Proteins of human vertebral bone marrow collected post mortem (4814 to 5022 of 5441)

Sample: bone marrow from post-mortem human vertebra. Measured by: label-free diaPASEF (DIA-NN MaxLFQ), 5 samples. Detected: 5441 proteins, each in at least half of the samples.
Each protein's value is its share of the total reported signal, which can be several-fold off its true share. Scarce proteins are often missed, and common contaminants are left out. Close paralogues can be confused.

* DIS3-like exonuclease 1 (DIS3L) [Q8TF46]  19 ppm, seen in 4 of 5
* A-kinase anchor protein 8 (AKAP8) [O43823]  19 ppm, seen in 4 of 5
* Lysophospholipid acyltransferase 5 (LPCAT3) [Q6P1A2]  19 ppm, seen in 4 of 5
* Large ribosomal subunit protein mL40 (MRPL40) [Q9NQ50]  19 ppm, seen in 4 of 5
* Cytochrome c oxidase subunit 7A2, mitochondrial (COX7A2) [P14406]  19 ppm
* Active regulator of SIRT1 (RPS19BP1) [Q86WX3]  19 ppm, seen in 4 of 5
* Mannosyl-oligosaccharide 1,2-alpha-mannosidase IB (MAN1A2) [O60476]  19 ppm
* Guanine nucleotide-binding protein G(I)/G(S)/G(O) subunit gamma-5 (GNG5) [P63218]  19 ppm
* Sterile alpha motif domain-containing protein 9-like (SAMD9L) [Q8IVG5]  19 ppm
* Double-stranded RNA-binding protein Staufen homolog 1 (STAU1) [O95793]  19 ppm, seen in 3 of 5
* Transcription initiation factor TFIID subunit 7 (TAF7) [Q15545]  19 ppm
* Mannose-P-dolichol utilization defect 1 protein (MPDU1) [O75352]  19 ppm
* Cytosolic phospholipase A2 (PLA2G4A) [P47712]  19 ppm, seen in 4 of 5
* Sideroflexin-2 (SFXN2) [Q96NB2]  19 ppm, seen in 3 of 5
* Armadillo-like helical domain-containing protein 3 (ARMH3) [Q5T2E6]  19 ppm
* LysM and putative peptidoglycan-binding domain-containing protein 2 (LYSMD2) [Q8IV50]  18 ppm, seen in 3 of 5
* Protein strawberry notch homolog 2 (SBNO2) [Q9Y2G9]  18 ppm
* Cytochrome P450 2U1 (CYP2U1) [Q7Z449]  18 ppm, seen in 3 of 5
* C-Maf-inducing protein (CMIP) [Q8IY22]  18 ppm
* Protein Njmu-R1 (C17orf75) [Q9HAS0]  18 ppm, seen in 4 of 5
* Intermediate conductance calcium-activated potassium channel protein 4 (KCNN4) [O15554]  18 ppm, seen in 4 of 5
* Glycerol kinase (GK) [P32189]  18 ppm, seen in 4 of 5
* Ubiquitin carboxyl-terminal hydrolase 11 (USP11) [P51784]  18 ppm
* SRSF protein kinase 2 (SRPK2) [P78362]  18 ppm, seen in 4 of 5
* NPC intracellular cholesterol transporter 1 (NPC1) [O15118]  18 ppm, seen in 3 of 5
* Neurofibromin (NF1) [P21359]  18 ppm
* Sialic acid-binding Ig-like lectin 5 (SIGLEC5/SIGLEC14) [O15389]  18 ppm, seen in 3 of 5
* Nucleosome-remodeling factor subunit BPTF (BPTF) [Q12830]  18 ppm, seen in 3 of 5
* Microsomal glutathione S-transferase 1 (MGST1) [P10620]  18 ppm
* Mitochondrial ornithine transporter 1 (SLC25A15) [Q9Y619]  18 ppm, seen in 4 of 5
* ATP-dependent RNA helicase DHX8 (DHX8) [Q14562]  18 ppm
* Peptidyl-tRNA hydrolase 2, mitochondrial (PTRH2) [Q9Y3E5]  18 ppm
* Microtubule-associated serine/threonine-protein kinase 3 (MAST3) [O60307]  18 ppm, seen in 4 of 5
* Leucine-rich repeat-containing protein 45 (LRRC45) [Q96CN5]  18 ppm, seen in 4 of 5
* Methyltransferase HEMK2 (HEMK2) [Q9Y5N5]  18 ppm
* Protein kinase C alpha type (PRKCA) [P17252]  18 ppm
* Probable ATP-dependent RNA helicase DDX56 (DDX56) [Q9NY93]  18 ppm
* Plasma kallikrein (KLKB1) [P03952]  18 ppm
* Oxysterol-binding protein-related protein 5 (OSBPL5) [Q9H0X9]  18 ppm
* OTU domain-containing protein 7B (OTUD7B) [Q6GQQ9]  18 ppm
* Phosphatidylserine synthase 1 (PTDSS1) [P48651]  18 ppm
* Nuclear receptor corepressor 2 (NCOR2) [Q9Y618]  18 ppm
* Hamartin (TSC1) [Q92574]  18 ppm
* Coatomer subunit zeta-1 (COPZ1) [P61923]  18 ppm
* Ras-related protein Rab-12 (RAB12) [Q6IQ22]  18 ppm
* E3 ubiquitin-protein ligase TRIM11 (TRIM11) [Q96F44]  18 ppm, seen in 4 of 5
* E3 ubiquitin-protein ligase TRIM56 (TRIM56) [Q9BRZ2]  18 ppm
* Rho guanine nucleotide exchange factor 40 (ARHGEF40) [Q8TER5]  18 ppm
* Sulfotransferase 1B1 (SULT1B1) [O43704]  18 ppm, seen in 4 of 5
* HLA class I histocompatibility antigen, alpha chain E (HLA-E) [P13747]  18 ppm, seen in 3 of 5
* Protein THEMIS (THEMIS) [Q8N1K5]  18 ppm, seen in 3 of 5
* Nuclear exosome regulator NRDE2 (NRDE2) [Q9H7Z3]  18 ppm
* Glycerol-3-phosphate acyltransferase 1, mitochondrial (GPAM) [Q9HCL2]  18 ppm
* AP-5 complex subunit beta-1 (AP5B1) [Q2VPB7]  18 ppm
* Glutamate-rich WD repeat-containing protein 1 (GRWD1) [Q9BQ67]  18 ppm
* General transcription factor IIH subunit 3 (GTF2H3) [Q13889]  18 ppm
* Myotubularin-related protein 5 (SBF1) [O95248]  18 ppm
* Synaptojanin-2-binding protein (SYNJ2BP) [P57105]  18 ppm, seen in 3 of 5
* Mitochondrial import inner membrane translocase subunit TIM14 (DNAJC19) [Q96DA6]  18 ppm
* Phosphatidylinositol-3-phosphate phosphatase MTMR1 (MTMR1) [Q13613]  18 ppm, seen in 4 of 5
* Deoxyguanosine kinase, mitochondrial (DGUOK) [Q16854]  18 ppm, seen in 4 of 5
* Transcriptional regulator ATRX (ATRX) [P46100]  18 ppm
* General transcription factor IIF subunit 1 (GTF2F1) [P35269]  18 ppm
* Phosphatidylinositol-3,5-bisphosphate 3-phosphatase MTMR4 (MTMR4) [Q9NYA4]  18 ppm, seen in 4 of 5
* Ran-binding protein 10 (RANBP10) [Q6VN20]  18 ppm
* Single Ig IL-1-related receptor (SIGIRR) [Q6IA17]  18 ppm, seen in 3 of 5
* Uridine-cytidine kinase 2 (UCK2) [Q9BZX2]  18 ppm, seen in 4 of 5
* Structural maintenance of chromosomes protein 5 (SMC5) [Q8IY18]  18 ppm
* Liprin-alpha-1 (PPFIA1) [Q13136]  18 ppm, seen in 4 of 5
* Ubiquitin carboxyl-terminal hydrolase 34 (USP34) [Q70CQ2]  18 ppm, seen in 4 of 5
* Ankyrin repeat and KH domain-containing protein 1 (ANKHD1) [Q8IWZ3]  18 ppm
* Nuclear factor NF-kappa-B p100 subunit (NFKB2) [Q00653]  18 ppm
* E3 ubiquitin-protein ligase UBR2 (UBR2) [Q8IWV8]  17 ppm
* MICAL-like protein 1 (MICALL1) [Q8N3F8]  17 ppm
* Wolframin (WFS1) [O76024]  17 ppm
* Plasminogen activator inhibitor 2 (SERPINB2) [P05120]  17 ppm
* Stearoyl-CoA desaturase (SCD) [O00767]  17 ppm
* RNA ligase 1 (RLIG1) [Q8N999]  17 ppm
* Bis(5'-nucleosyl)-tetraphosphatase [asymmetrical] (NUDT2) [P50583]  17 ppm, seen in 3 of 5
* Mediator of RNA polymerase II transcription subunit 30 (MED30) [Q96HR3]  17 ppm, seen in 4 of 5
* tRNA dimethylallyltransferase (TRIT1) [Q9H3H1]  17 ppm
* Cytospin-A (SPECC1L) [Q69YQ0]  17 ppm, seen in 3 of 5
* Toll-like receptor 2 (TLR2) [O60603]  17 ppm, seen in 3 of 5
* High affinity immunoglobulin epsilon receptor subunit gamma (FCER1G) [P30273]  17 ppm, seen in 4 of 5
* Intercellular adhesion molecule 1 (ICAM1) [P05362]  17 ppm, seen in 3 of 5
* Serine/threonine-protein kinase RIO1 (RIOK1) [Q9BRS2]  17 ppm
* GRB10-interacting GYF protein 1 (GIGYF1) [O75420]  17 ppm, seen in 4 of 5
* Nucleolar protein 6 (NOL6) [Q9H6R4]  17 ppm
* Sodium/potassium-transporting ATPase subunit beta-1 (ATP1B1) [P05026]  17 ppm, seen in 4 of 5
* Focadhesin (FOCAD) [Q5VW36]  17 ppm, seen in 3 of 5
* Calcium/calmodulin-dependent protein kinase type II subunit beta (CAMK2B/CAMK2G) [Q13554]  17 ppm
* Protein-lysine N-trimethyltransferase SMYD5 (SMYD5) [Q6GMV2]  17 ppm, seen in 4 of 5
* Platelet factor 4 (PF4) [P02776]  17 ppm, seen in 4 of 5
* Endoplasmic reticulum membrane protein complex subunit 7 (EMC7) [Q9NPA0]  17 ppm
* Prefoldin subunit 4 (PFDN4) [Q9NQP4]  17 ppm, seen in 3 of 5
* Prenylcysteine oxidase 1-like (PCYOX1L) [Q8NBM8]  17 ppm
* Aldo-keto reductase family 7 member A3 (AKR7A3) [O95154]  17 ppm, seen in 4 of 5
* BRISC and BRCA1-A complex member 1 (BABAM1) [Q9NWV8]  17 ppm, seen in 4 of 5
* STE20-related kinase adapter protein alpha (STRADA) [Q7RTN6]  17 ppm
* DNA topoisomerase 2-binding protein 1 (TOPBP1) [Q92547]  17 ppm, seen in 4 of 5
* Thioredoxin domain-containing protein 12 (TXNDC12) [O95881]  17 ppm, seen in 3 of 5
* CLIP-associating protein 2 (CLASP2/CLASP1) [O75122]  17 ppm, seen in 3 of 5
* Myomesin-1 (MYOM1) [P52179]  17 ppm, seen in 3 of 5
* Cysteine protease ATG4A (ATG4A) [Q8WYN0]  17 ppm, seen in 4 of 5
* Heterogeneous nuclear ribonucleoprotein H2 (HNRNPH2) [P55795]  17 ppm, seen in 4 of 5
* Exopolyphosphatase PRUNE1 (PRUNE1) [Q86TP1]  17 ppm, seen in 4 of 5
* GRB2-related adapter protein 2 (GRAP2) [O75791]  17 ppm
* Leukocyte immunoglobulin-like receptor subfamily A member 2 (LILRA2) [Q8N149]  17 ppm, seen in 4 of 5
* Phosphatidylinositol 4,5-bisphosphate 3-kinase catalytic subunit beta isoform (PIK3CB) [P42338]  17 ppm
* B-cell lymphoma/leukemia 10 (BCL10) [O95999]  17 ppm, seen in 4 of 5
* MKI67 FHA domain-interacting nucleolar phosphoprotein (NIFK) [Q9BYG3]  17 ppm
* Rho GTPase-activating protein 19 (ARHGAP19) [Q14CB8]  17 ppm
* Clathrin light chain A (CLTA) [P09496]  17 ppm, seen in 3 of 5
* Sterol O-acyltransferase 1 (SOAT1) [P35610]  17 ppm, seen in 4 of 5
* Tetratricopeptide repeat protein 17 (TTC17) [Q96AE7]  17 ppm
* Bifunctional UDP-N-acetylglucosamine 2-epimerase/N-acetylmannosamine kinase (GNE) [Q9Y223]  17 ppm
* COP9 signalosome complex subunit 8 (COPS8) [Q99627]  17 ppm, seen in 4 of 5
* Dolichol-phosphate mannosyltransferase subunit 3 (DPM3) [Q9P2X0]  17 ppm, seen in 4 of 5
* Protein yippee-like 5 (YPEL5) [P62699]  17 ppm
* Large ribosomal subunit protein mL49 (MRPL49) [Q13405]  17 ppm
* Squalene synthase (FDFT1) [P37268]  17 ppm, seen in 4 of 5
* UBX domain-containing protein 7 (UBXN7) [O94888]  17 ppm, seen in 3 of 5
* Transforming protein RhoA (RHOA) [P61586]  17 ppm
* Helicase ARIP4 (RAD54L2) [Q9Y4B4]  17 ppm
* E3 ubiquitin-protein ligase TRIM38 (TRIM38) [O00635]  17 ppm
* Metastasis-associated protein MTA1 (MTA1) [Q13330]  17 ppm, seen in 3 of 5
* Creatine kinase S-type, mitochondrial (CKMT2) [P17540]  17 ppm, seen in 3 of 5
* Probable ATP-dependent RNA helicase DHX40 (DHX40) [Q8IX18]  17 ppm
* Ras GTPase-activating protein 1 (RASA1) [P20936]  17 ppm
* BAG family molecular chaperone regulator 5 (BAG5) [Q9UL15]  16 ppm, seen in 3 of 5
* Peroxisomal biogenesis factor 3 (PEX3) [P56589]  16 ppm
* Maspardin (SPG21) [Q9NZD8]  16 ppm
* HEAT repeat-containing protein 3 (HEATR3) [Q7Z4Q2]  16 ppm, seen in 4 of 5
* Nuclear prelamin A recognition factor (NARF) [Q9UHQ1]  16 ppm, seen in 4 of 5
* CDP-diacylglycerol--inositol 3-phosphatidyltransferase (CDIPT) [O14735]  16 ppm, seen in 4 of 5
* Excitatory amino acid transporter 1 (SLC1A3) [P43003]  16 ppm, seen in 3 of 5
* Acireductone dioxygenase (ADI1) [Q9BV57]  16 ppm
* Nonsense-mediated mRNA decay factor SMG8 (SMG8) [Q8ND04]  16 ppm, seen in 4 of 5
* Genetic suppressor element 1 (GSE1) [Q14687]  16 ppm, seen in 3 of 5
* Tripartite motif-containing protein 14 (TRIM14) [Q14142]  16 ppm, seen in 3 of 5
* Acyl-CoA synthetase short-chain family member 3, mitochondrial (ACSS3) [Q9H6R3]  16 ppm, seen in 3 of 5
* Serpin A11 (SERPINA11) [Q86U17]  16 ppm, seen in 3 of 5
* DNA polymerase beta (POLB) [P06746]  16 ppm
* Septin-11 (SEPTIN11) [Q9NVA2]  16 ppm
* Chromobox protein homolog 5 (CBX5) [P45973]  16 ppm, seen in 3 of 5
* Peroxisomal ATPase PEX1 (PEX1) [O43933]  16 ppm, seen in 3 of 5
* CCA tRNA nucleotidyltransferase 1, mitochondrial (TRNT1) [Q96Q11]  16 ppm, seen in 3 of 5
* Small ribosomal subunit protein uS15m (MRPS15) [P82914]  16 ppm
* Probable arginine--tRNA ligase, mitochondrial (RARS2) [Q5T160]  16 ppm
* Centromere protein U (CENPU) [Q71F23]  16 ppm
* Spatacsin (SPG11) [Q96JI7]  16 ppm, seen in 4 of 5
* Ectonucleotide pyrophosphatase/phosphodiesterase family member 1 (ENPP1) [P22413]  16 ppm
* Alpha-L-iduronidase (IDUA) [P35475]  16 ppm
* Protein bicaudal D homolog 2 (BICD2) [Q8TD16]  16 ppm
* Cysteine-rich secretory protein 3 (CRISP3) [P54108]  16 ppm, seen in 4 of 5
* Rieske domain-containing protein (RFESD) [Q8TAC1]  16 ppm
* Mitochondrial genome maintenance exonuclease 1 (MGME1) [Q9BQP7]  16 ppm, seen in 4 of 5
* MAGUK p55 subfamily member 7 (MPP7) [Q5T2T1]  16 ppm
* Dual specificity protein phosphatase 12 (DUSP12) [Q9UNI6]  16 ppm
* SCY1-like protein 2 (SCYL2) [Q6P3W7]  16 ppm, seen in 4 of 5
* Beta-1,3-galactosyltransferase 6 (B3GALT6) [Q96L58]  16 ppm
* Nucleolar pre-ribosomal-associated protein 1 (URB1) [O60287]  16 ppm
* Centrosome-associated protein 350 (CEP350) [Q5VT06]  16 ppm
* ATP-binding cassette sub-family C member 4 (ABCC4) [O15439]  16 ppm
* LIM and senescent cell antigen-like-containing domain protein 1 (LIMS1) [P48059]  16 ppm
* Ceramide synthase 5 (CERS5) [Q8N5B7]  16 ppm, seen in 3 of 5
* LIX1-like protein (LIX1L) [Q8IVB5]  16 ppm, seen in 3 of 5
* Type 2 phosphatidylinositol 4,5-bisphosphate 4-phosphatase (PIP4P2) [Q8N4L2]  16 ppm
* Glutathione S-transferase Mu 1 (GSTM1) [P09488]  16 ppm, seen in 4 of 5
* Kinesin-like protein KIF18B (KIF18B) [Q86Y91]  16 ppm
* mRNA-capping enzyme (RNGTT) [O60942]  16 ppm
* Triacylglycerol hydrolase DDHD2 (DDHD2) [O94830]  16 ppm
* ATP-dependent RNA helicase DHX33 (DHX33) [Q9H6R0]  16 ppm
* Glycosylated lysosomal membrane protein (GLMP) [Q8WWB7]  16 ppm, seen in 3 of 5
* Mannose-6-phosphate isomerase (MPI) [P34949]  16 ppm, seen in 4 of 5
* Malonyl-CoA-acyl carrier protein transacylase, mitochondrial (MCAT) [Q8IVS2]  16 ppm
* Integrator complex subunit 8 (INTS8) [Q75QN2]  16 ppm
* DnaJ homolog subfamily B member 4 (DNAJB4) [Q9UDY4]  16 ppm
* U4/U6.U5 small nuclear ribonucleoprotein 27 kDa protein (SNRNP27) [Q8WVK2]  16 ppm, seen in 4 of 5
* Protein lin-7 homolog A (LIN7A) [O14910]  16 ppm, seen in 3 of 5
* Protein CMSS1 (CMSS1) [Q9BQ75]  16 ppm
* ATP-dependent RNA helicase DDX51 (DDX51) [Q8N8A6]  16 ppm, seen in 4 of 5
* Protein phosphatase 1 regulatory subunit 3D (PPP1R3D) [O95685]  16 ppm, seen in 4 of 5
* Mitochondrial ribonuclease P catalytic subunit (PRORP) [O15091]  16 ppm
* FAD-dependent oxidoreductase domain-containing protein 2 (FOXRED2) [Q8IWF2]  16 ppm
* ATP-dependent DNA helicase DDX31 (DDX31) [Q9H8H2]  16 ppm
* PDZ and LIM domain protein 2 (PDLIM2) [Q96JY6]  16 ppm
* E3 ubiquitin-protein ligase RNF135 (RNF135) [Q8IUD6]  16 ppm
* Methylmalonic aciduria type A protein, mitochondrial (MMAA) [Q8IVH4]  15 ppm
* Ubiquitin carboxyl-terminal hydrolase 19 (USP19) [O94966]  15 ppm
* Activating signal cointegrator 1 complex subunit 1 (ASCC1) [Q8N9N2]  15 ppm, seen in 3 of 5
* ADP-ribosylhydrolase ARH3 (ADPRS) [Q9NX46]  15 ppm
* Xylulose kinase (XYLB) [O75191]  15 ppm
* ER membrane protein complex subunit 3 (EMC3) [Q9P0I2]  15 ppm
* Germinal-center associated nuclear protein (MCM3AP) [O60318]  15 ppm
* Cell cycle progression protein 1 (CCPG1) [Q9ULG6]  15 ppm
* Protein MMS22-like (MMS22L) [Q6ZRQ5]  15 ppm, seen in 4 of 5
* ADP-ribosylation factor GTPase-activating protein 3 (ARFGAP3) [Q9NP61]  15 ppm, seen in 4 of 5
* FMR1-interacting protein NUFIP2 (NUFIP2) [Q7Z417]  15 ppm, seen in 4 of 5
* tRNA (adenine(58)-N(1))-methyltransferase catalytic subunit TRMT61A (TRMT61A) [Q96FX7]  15 ppm, seen in 3 of 5
* Ras-related protein Rab-42 (RAB42) [Q8N4Z0]  15 ppm, seen in 4 of 5
* Cilia- and flagella-associated protein 410 (CFAP410) [O43822]  15 ppm
* Arf-GAP with dual PH domain-containing protein 2 (ADAP2) [Q9NPF8]  15 ppm
* CD151 antigen (CD151) [P48509]  15 ppm, seen in 3 of 5
* Zinc finger protein RFP (TRIM27) [P14373]  15 ppm, seen in 3 of 5
* SWI/SNF-related matrix-associated actin-dependent regulator of chromatin subfamily A-like protein 1 (SMARCAL1) [Q9NZC9]  15 ppm, seen in 3 of 5
* Granzyme H (GZMH) [P20718]  15 ppm, seen in 4 of 5
* Syntaxin-3 (STX3) [Q13277]  15 ppm
* L-amino-acid oxidase (IL4I1) [Q96RQ9]  15 ppm, seen in 3 of 5